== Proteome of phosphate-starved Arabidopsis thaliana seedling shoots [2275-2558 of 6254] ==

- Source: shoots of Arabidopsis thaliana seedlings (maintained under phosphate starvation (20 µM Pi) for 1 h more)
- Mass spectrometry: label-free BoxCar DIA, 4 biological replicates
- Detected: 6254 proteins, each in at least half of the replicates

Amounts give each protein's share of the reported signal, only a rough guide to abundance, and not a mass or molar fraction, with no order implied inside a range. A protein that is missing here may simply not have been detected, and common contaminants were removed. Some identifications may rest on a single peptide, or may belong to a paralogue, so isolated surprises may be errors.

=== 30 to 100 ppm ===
- Amino acid permease 1 (AAP1) [Q42400]
- ABC transporter F family member 4 (ABCF4) [Q9M1H3]
- Arogenate dehydratase 5, chloroplastic (ADT5) [Q9FNJ8]
- Alanine--glyoxylate aminotransferase 2 homolog 1, mitochondrial (AGT2) [Q940M2]
- Protein AIG2 C (AIG2C) [Q9MBH1]
- Actin-interacting protein 1-2 (AIP1-2) [Q9LV35]
- Aspartic proteinase A3 (APA3) [Q9XEC4]
- 5'-adenylylsulfate reductase 1, chloroplastic (APR1) [P92979]
- Arginase 1, mitochondrial (ARGAH1) [P46637]
- Multiple inositol polyphosphate phosphatase 1 (At1g09870) [AT1G09870]
- Protein SDA1 (At1g13160) [AT1G13160]
- Uncharacterized protein (At1g18060) [AT1G18060]
- Probable 3-beta-hydroxysteroid-Delta(8),Delta(7)-isomerase (At1g20050) [O48962]
- AT1G20220.1
- (thale cress) hypothetical protein (At1g23440) [AT1G23440]
- Small ribosomal subunit protein mS23 (At1g26750) [AT1G26750]
- (thale cress) hypothetical protein (At1g28680) [AT1G28680]
- Uncharacterized protein At1g32220, chloroplastic (At1g32220) [Q9FVR6]
- E3 ubiquitin-protein ligase (At1g33490) [AT1G33490]
- Uncharacterized protein (At1g55265) [AT1G55265]
- Probable aldo-keto reductase 5 (At1g60730) [Q9ASZ9]
- AT1G65540.1
- Arginine--tRNA ligase, cytoplasmic (At1g66530) [Q9C713]
- Signal recognition particle subunit SRP72 (At1g67680) [AT1G67680]
- AT1G71920.1
- 60S ribosomal export protein NMD3 (At2g03820) [AT2G03820]
- GDSL esterase/lipase At2g03980 (At2g03980) [Q9SIF5]
- Uncharacterized protein At2g12400 (At2g12400) [AT2G12400]
- At2g16940 (At2g16940) [AT2G16940]
- Damage-control phosphatase At2g17340 (At2g17340) [Q949P3]
- ER membrane protein complex subunit-like protein (DUF2012) (At2g25310) [AT2G25310]
- Uricase (At2g26230) [O04420]
- At2g27140 (At2g27140) [AT2G27140]
- Tropinone reductase homolog At2g29340 (At2g29340) [F4IKM1]
- At2g32240/F22D22.1 (At2g32240) [AT2G32240]
- Uncharacterized protein At2g32640 (At2g32640) [AT2G32640]
- Translation initiation factor eIF2B subunit epsilon (At2g34970) [AT2G34970]
- Thioredoxin O1, mitochondrial (At2g35010) [O64764]
- EF-hand domain-containing protein (At2g35800) [AT2G35800]
- AT2G35830 protein (At2g35830) [AT2G35830]
- Pyruvate kinase (At2g36580) [AT2G36580]
- (thale cress) hypothetical protein (At2g40800) [AT2G40800]
- Uncharacterized methyltransferase At2g41040, chloroplastic (At2g41040) [Q0WPT7]
- (thale cress) hypothetical protein (At2g41380) [AT2G41380]
- Endochitinase At2g43610 (At2g43610) [O22842]
- 3-phosphoshikimate 1-carboxyvinyltransferase, chloroplastic (At2g45300) [P05466]
- Desiccation-related protein At2g46140 (At2g46140) [O82355]
- Ribosome-recycling factor, chloroplastic (At3g01800) [AT3G01800]
- AT3G04260.1
- Signal peptidase complex subunit 3A (At3g05230) [Q9MA96]
- glucan endo-1,3-beta-D-glucosidase (At3g07320) [AT3G07320]
- AT3g08780/F17O14_25 (At3g08780) [AT3G08780]
- signal peptidase I (At3g15710) [AT3G15710]
- (thale cress) hypothetical protein (At3g23190) [AT3G23190]
- AT3G23640.1
- AT3g27570/MMJ24_12 (At3g27570) [AT3G27570]
- Glycosyl hydrolase family protein (At3g47000) [AT3G47000]
- Uncharacterized protein At3g47070 (At3g47070) [AT3G47070]
- Senescence/dehydration-associated protein At3g51250 (At3g51250) [Q9SD22]
- AT3G51610.1
- AT3G52230.1
- TBCC domain-containing protein 1 (At3g57890) [AT3G57890]
- Adaptin ear-binding coat-associated protein 1 NECAP-1 (At3g58600) [AT3G58600]
- (thale cress) hypothetical protein (At3g59980) [AT3G59980]
- Phosphoglycerate mutase family protein (At3g60450) [AT3G60450]
- (thale cress) hypothetical protein (At3g62920) [AT3G62920]
- Uncharacterized protein At4g02860 (At4g02860) [AT4G02860]
- Uncharacterized protein At4g03200 (At4g03200) [AT4G03200]
- AT4G10750.1
- AT4G12290.1
- Uncharacterized protein At4g14100 (At4g14100) [Q67YC9]
- Putative glycerol-3-phosphate transporter 4 (At4g17550) [O23596]
- Large ribosomal subunit protein uL22c (At4g28360) [AT4G28360]
- At4g29690 (At4g29690) [AT4G29690]
- Uncharacterized protein At4g31340 (At4g31340) [AT4G31340]
- NAD(P)-binding domain-containing protein (At4g31530) [AT4G31530]
- BRISC and BRCA1-A complex member 1 (At4g32960) [AT4G32960]
- AT5g01210/F7J8_190 (At5g01210) [AT5G01210]
- AT5G08060.1
- Succinate--CoA ligase [ADP-forming] subunit alpha-1, mitochondrial (At5g08300) [P68209]
- Auxin-responsive GH3 family protein (At5g13360) [AT5G13360]
- D-xylose-proton symporter-like 2 (At5g17010) [Q6AWX0]
- Bulb-type lectin domain-containing protein (At5g18470) [AT5G18470]
- (thale cress) hypothetical protein (At5g23400) [AT5G23400]
- DUF7733 domain-containing protein (At5g23920) [AT5G23920]
- Alpha/beta-Hydrolases superfamily protein (At5g25770) [AT5G25770]
- Eukaryotic translation initiation factor 3 subunit J (At5g37475) [AT5G37475]
- At5g38980 (At5g38980) [AT5G38980]
- AT5G40510.1
- AT5G41970.1
- Uncharacterized protein (At5g42765) [AT5G42765]
- Berberine bridge enzyme-like 26 (At5g44400) [Q9FKU8]
- AT5G47420.1
- Non-lysosomal glucosylceramidase (At5g49900) [AT5G49900]
- Sialidase domain-containing protein (At5g57700) [AT5G57700]
- Glucan endo-1,3-beta-glucosidase 6 (At5g58090) [Q93Z08]
- Transmembrane protein (At5g58100) [AT5G58100]
- AT5g58110/k21l19_90 (At5g58110) [AT5G58110]
- Pyruvate kinase (At5g63680) [AT5G63680]
- Uncharacterized protein (At5g64250) [AT5G64250]
- (thale cress) hypothetical protein (At5g66590) [AT5G66590]
- RuvB-like helicase (At5g67630) [AT5G67630]
- Ubiquitin-like modifier-activating enzyme atg7 (ATG7) [Q94CD5]
- Thioredoxin X, chloroplastic (ATHX) [Q8LD49]
- Copper transport protein ATX1 (ATX1) [Q94BT9]
- Auxin transporter protein 1 (AUX1) [Q96247]
- Pyrophosphate-energized membrane proton pump 2 (AVPL1) [Q56ZN6]
- BEACH domain-containing protein C2 (BCHC2) [F4IG73]
- Beta-glucosidase 16 (BGLU16) [Q9M1D0]
- DExH-box ATP-dependent RNA helicase DExH12 (BRR2A) [Q9SYP1]
- Cyclase-associated protein 1 (CAP1) [O65902]
- Cationic amino acid transporter 4, vacuolar (CAT4) [Q8W4K3]
- H/ACA ribonucleoprotein complex subunit 4 (CBF5) [Q9LD90]
- Nuclear cap-binding protein subunit 2 (CBP20) [Q9XFD1]
- SNF1-related protein kinase regulatory subunit gamma-1-like (CBSCBS2) [Q9CAR3]
- DUF21 domain-containing protein At4g14240 (CBSDUF1) [Q67XQ0]
- DUF21 domain-containing protein At4g14230 (CBSDUF2) [Q4V3C7]
- KDEL-tailed cysteine endopeptidase CEP2 (CEP2) [Q9STL4]
- Cellulose synthase A catalytic subunit 3 [UDP-forming] (CESA3) [Q941L0]
- Chlorophyll synthase, chloroplastic (CHLG) [Q38833]
- NADH dehydrogenase [ubiquinone] 1 beta subcomplex subunit 9 (CIB22) [Q945M1]
- Polyadenylate-binding protein-interacting protein 4 (CID4) [Q94AM9]
- COP1-interactive protein 1 (CIP1) [F4JZY1]
- Chloride channel protein CLC-c (CLC-C) [Q96282]
- ATP-dependent Clp protease proteolytic subunit 3, chloroplastic (CLPP3) [Q9SXJ6]
- ATP-dependent Clp protease proteolytic subunit-related protein 4, chloroplastic (CLPR4) [Q8LB10]
- ATP-dependent Clp protease ATP-binding subunit CLPT2, chloroplastic (CLPT2) [Q8GW78]
- Probable methyltransferase At1g29790 (CLSC5) [Q8RWB7]
- Calmodulin-like protein 12 (CML12) [P25071]
- Conserved oligomeric Golgi complex subunit 2 (COG2) [F4JRR1]
- Calcium-dependent protein kinase 11 (CPK11) [Q39016]
- Probable xyloglucan glycosyltransferase 6 (CSLC6) [Q9SRT3]
- COP9 signalosome complex subunit 5a (CSN5A) [Q8LAZ7]
- Amine oxidase [copper-containing] gamma 1 (CuAOgamma1) [Q8H1H9]
- Cytochrome c1 2, heme protein, mitochondrial (CYC1-2) [Q9FKS5]
- Cyanate hydratase (CYN) [O22683]
- Peptidyl-prolyl cis-trans isomerase CYP28, chloroplastic (CYP28) [O65220]
- Cytochrome P450 71B23 (CYP71B23) [Q9LTM0]
- Cytochrome P450 72A14 (CYP72A14) [Q9LUC6]
- Protein LUTEIN DEFICIENT 5, chloroplastic (CYP97A3) [Q93VK5]
- Carotene epsilon-monooxygenase, chloroplastic (CYP97C1) [Q6TBX7]
- Strigolactone esterase D14 (D14) [Q9SQR3]
- Diacylglycerol kinase 3 (DGK3) [Q8VZG1]
- 4-hydroxy-tetrahydrodipicolinate synthase 2, chloroplastic (DHDPS2) [Q9FVC8]
- Ubiquitin domain-containing protein DSK2a (DSK2A) [Q9SII9]
- Calcium-transporting ATPase 2, endoplasmic reticulum-type (ECA2) [O23087]
- Probable zinc metalloprotease EGY2, chloroplastic (EGY2) [Q9FFK3]
- Probable ethanolamine kinase (EMB1187) [O81024]
- GTP-binding protein At2g22870 (EMB2001) [O81004]
- ER membrane protein complex subunit 8/9 homolog (EMB2731) [Q9FG71]
- Eukaryotic peptide chain release factor subunit 1-2 (ERF1-2) [Q9LPV8]
- Exocyst complex component EXO70C2 (EXO70C2) [Q9FFX6]
- Ferrochelatase-2, chloroplastic (FC2) [O04921]
- GEM-like protein 1 (FIP1) [Q9SE96]
- Bifunctional protein FolD 4, chloroplastic (FOLD4) [O65271]
- Ferric reduction oxidase 4 (FRO4) [Q8W110]
- GLABROUS1 enhancer-binding protein-like (GEBPL) [Q9SB42]
- Glutathione hydrolase 3 (GGT3) [Q9M0G0]
- Glutamine synthetase cytosolic isozyme 1-1 (GLN1-1) [Q56WN1]
- Hydroxyacylglutathione hydrolase cytoplasmic (GLX2-2) [O24496]
- Probable glutathione peroxidase 5 (GPX5) [Q9LYB4]
- 14-3-3-like protein G-BOX factor 14 kappa (GRF8) [P48348]
- Glycine-rich protein 3 (GRP3) [Q9SL15]
- Glutathione S-transferase U21 (GSTU21) [F4IA73]
- Glutathione S-transferase U7 (GSTU7) [Q9ZW24]
- Tetrapyrrole-binding protein, chloroplastic (GUN4) [Q9LX31]
- Hypersensitive-induced response protein 2 (HIR2) [Q9CAR7]
- Heat shock 70 kDa protein 4 (HSP70-4) [Q9LHA8]
- Shikimate O-hydroxycinnamoyltransferase (HST) [Q9FI78]
- Protein phosphatase inhibitor 2 (I-2) [Q9LTK0]
- Isocitrate dehydrogenase [NAD] regulatory subunit 2, mitochondrial (IDH2) [P93032]
- Isocitrate dehydrogenase [NAD] catalytic subunit 5, mitochondrial (IDH5) [Q945K7]
- Isocitrate dehydrogenase [NAD] catalytic subunit 6, mitochondrial (IDH6) [Q8LG77]
- IQ domain-containing protein IQM1 (IQM1) [O82645]
- Isoamylase 3, chloroplastic (ISA3) [Q9M0S5]
- 3-deoxy-manno-octulosonate cytidylyltransferase, mitochondrial (KDSB) [Q9C920]
- Kinesin-like protein KIN-14B (KIN14B) [Q9FKP4]
- Stress-induced protein KIN2 (KIN2) [P31169]
- Endoglucanase 25 (KOR) [Q38890]
- Importin subunit beta-1 (KPNB1) [Q9FJD4]
- Long chain acyl-CoA synthetase 3 (LACS3) [Q9C7W4]
- Lecithin-cholesterol acyltransferase-like 1 (LCAT1) [Q9FZI8]
- Cytokinin riboside 5'-monophosphate phosphoribohydrolase LOG8 (LOG8) [Q84MC2]
- Lon protease homolog 1, mitochondrial (LON1) [P93655]
- Lysophospholipid acyltransferase 2 (LPCAT2) [Q9CAN8]
- Lysophospholipid acyltransferase LPEAT1 (LPEAT1) [Q8L7R3]
- Probable leucine-rich repeat receptor-like serine/threonine-protein kinase At3g14840 (LRR-RLK) [C0LGN2]
- Sm-like protein LSM8 (LSM8) [Q8VYI0]
- LysM domain-containing GPI-anchored protein 2 (LYM2) [O23006]
- Protein GET4 (MDC12.19) [Q6GKV1]
- 1,4-dihydroxy-2-naphthoyl-CoA synthase, peroxisomal (MENB) [Q8GYN9]
- Folate synthesis bifunctional protein, mitochondrial (MitHPPK/DHPS) [Q9SZV3]
- MLP-like protein 43 (MLP43) [Q9SSK5]
- Nucleobase-ascorbate transporter 6 (NAT6) [Q27GI3]
- Nitrate reductase [NADH] 1 (NIA1) [P11832]
- Non-specific phospholipase C4 (NPC4) [Q9SRQ7]
- Organic cation/carnitine transporter 1 (OCT1) [Q9CAT6]
- Outer envelope pore protein 24A, chloroplastic (OEP24A) [Q1H5C9]
- Proteasome subunit alpha type-1-A (PAF1) [P34066]
- Pantothenate kinase 2 (PANK2) [Q8L5Y9]
- Pheophorbide a oxygenase, chloroplastic (PAO) [Q9FYC2]
- Protein disulfide isomerase-like 1-5 (PDIL1-5) [A3KPF5]
- Pyridoxal 5'-phosphate synthase subunit PDX1.3 (PDX13) [Q8L940]
- Peroxidase 30 (PER30) [Q9LSY7]
- Peroxidase 72 (PER72) [Q9FJZ9]
- Peroxisome biogenesis protein 22 (PEX22) [Q9LSX7]
- Patatin-like protein 2 (PLP2) [O48723]
- Mannose-6-phosphate isomerase 2 (PMI2/PMI1) [Q9FZH5]
- Potassium transporter 3 (POT3) [Q9FE38]
- Protoporphyrinogen oxidase 2, chloroplastic/mitochondrial (PPOX2) [Q8S9J1]
- PRA1 family protein D (PRA1D) [P93829]
- Photosystem I reaction center subunit IV B, chloroplastic (PSAE2) [Q9S714]
- Phosphoserine phosphatase, chloroplastic (PSP) [O82796]
- Phosphoribosylformylglycinamidine cyclo-ligase, chloroplastic (PUR5) [Q05728]
- Phosphoribosylaminoimidazole-succinocarboxamide synthase, chloroplastic (PUR7) [P38025]
- Probable peroxygenase 4 (PXG4) [Q9CAB7]
- Ras-related protein RABA2a (RABA2A) [O04486]
- Ras-related protein RABC1 (RABC1) [O23657]
- Small ribosomal subunit protein RACK1y (RACK1B) [Q9C4Z6]
- Protein RALF-like 34 (RALFL34) [Q9FHA6]
- Ran-binding protein 1 homolog a (RANBP1A) [Q9LMK7]
- Ribokinase (RBSK) [A1A6H3]
- Probable cysteine protease RDL2 (RDL2) [Q9LT77]
- Rab escort protein 1 (REP) [Q8LLD4]
- Probable galactinol--sucrose galactosyltransferase 6 (RFS6) [Q8RX87]
- DEAD-box ATP-dependent RNA helicase 3, chloroplastic (RH3) [Q8L7S8]
- DEAD-box ATP-dependent RNA helicase 38 (RH38) [Q93ZG7]
- RGS1-HXK1-interacting protein 1 (RHIP1) [Q84K90]
- Homeobox-DDT domain protein RLT1 (RLT1) [F4HY56]
- Ribonucleoside-diphosphate reductase large subunit (RNR1) [Q9SJ20]
- Large ribosomal subunit protein eL36y (RPL36B) [Q9M352]
- Large ribosomal subunit protein uL4c (RPL4) [O50061]
- Disease resistance protein RPP8 (RPP8) [Q8W4J9]
- Small ribosomal subunit protein uS11z (RPS14A) [Q9SIH0]
- Small ribosomal subunit protein uS19x (RPS15D) [Q9FY64]
- Small ribosomal subunit protein uS5x (RPS2C) [P49688]
- Small ribosomal subunit protein eS7z (RPS7A) [Q9C514]
- Reticulon-like protein B1 (RTNLB1) [Q9SUR3]
- Probable phosphoinositide phosphatase SAC9 (SAC9) [Q7XZU0]
- Serine carboxypeptidase-like 34 (SCPL34) [Q0WPR4]
- Serine carboxypeptidase-like 48 (SCPL48) [Q56WF8]
- Small RNA degrading nuclease 1 (SDN1) [A3KPE8]
- Short-chain dehydrogenase reductase 4 (SDR4) [F4J2Z7]
- Short-chain dehydrogenase/reductase SDRA (SDRA) [Q9S9W2]
- Protein transport protein SEC13 homolog A (SEC13A) [Q9SRI1]
- Exocyst complex component SEC3A (SEC3A) [Q9SX85]
- Serine hydroxymethyltransferase 6 (SHM6) [Q9LM59]
- Protein SUPPRESSOR OF K(+) TRANSPORT GROWTH DEFECT 1 (SKD1) [Q9ZNT0]
- Cytosolic sulfotransferase 17 (SOT17) [Q9FZ80]
- Cytosolic sulfotransferase 18 (SOT18) [Q9C9C9]
- 3-isopropylmalate dehydratase small subunit 3 (SSU3) [Q9LYT7]
- SEC12-like protein 2 (STL2P) [Q39221]
- Sucrose synthase 6 (SUS6) [Q9FX32]
- Protein trichome birefringence-like 37 (TBL37) [O22960]
- Bifunctional TENA-E protein (TENA_E) [Q9ASY9]
- Tubulin-folding cofactor B (TFCB) [Q67Z52]
- Bifunctional dihydrofolate reductase-thymidylate synthase 2 (THY-2) [Q05763]
- Protein TIC 22, chloroplastic (TIC22) [Q9SZB2]
- Short-chain dehydrogenase TIC 32, chloroplastic (TIC32) [A2RVM0]
- Mitochondrial import inner membrane translocase subunit TIM23-2 (TIM23-2) [Q38820]
- Transmembrane 9 superfamily member 6 (TMN6) [Q9C720]
- Two pore calcium channel protein 1 (TPC1) [Q94KI8]
- Terpenoid synthase 25 (TPS25) [Q9LIA1]
- Thioredoxin H9 (TRX9) [Q9C9Y6]
- UDP-glucose:glycoprotein glucosyltransferase (UGGT) [Q0WL80]
- Flavonol 3-O-glucosyltransferase UGT71C1 (UGT71C1) [O82381]
- UDP-glycosyltransferase 76C5 (UGT76C5) [Q9FI97]
- UDP-glycosyltransferase 85A2 (UGT85A2) [Q9ZWJ3]
- Uridine kinase-like protein 3 (UKL3) [Q8VYB2]
- UDP-galactose/UDP-glucose transporter 3 (UTR3/UTR1) [Q9M9S6]
- Ultraviolet-B receptor UVR8 (UVR8) [Q9FN03]
- Protein VASCULAR ASSOCIATED DEATH 1, chloroplastic (VAD1) [F4HVW5]
- Vacuolar protein-sorting-associated protein 11 homolog (VPS11) [Q9SJ40]
- Vacuolar protein sorting-associated protein 41 homolog (VPS41) [P93043]
- Vacuolar protein sorting-associated protein 54, chloroplastic (VPS54) [F4JT76]
- Vacuolar-sorting receptor 6 (VSR6) [Q9FYH7]
- Protein VTE6, chloroplastic (VTE6) [Q9SYM0]
- Single-stranded DNA-binding protein WHY1, chloroplastic (WHY1) [Q9M9S3]
- Xylulose kinase 2 (XK2) [Q949W8]
- Protein EXPORTIN 1A (XPO1) [Q9SMV6]
- Xyloglucan 6-xylosyltransferase 2 (XXT2) [O22775]
- Xylose isomerase (XYLA) [Q9FKK7]
- Protein Ycf2 (ycf2-A) [P56786]
- Zinc finger transcription factor YY1 (YY1) [Q2V3L3]